## Tropine

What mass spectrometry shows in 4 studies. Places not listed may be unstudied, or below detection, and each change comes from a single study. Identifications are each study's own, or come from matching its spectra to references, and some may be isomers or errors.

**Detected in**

- feces (Homo sapiens)  1 study
- IMR-90 cells (Homo sapiens)  1 study
- blood serum (Mus musculus)  1 study
- root (Solanum lycopersicum)  1 study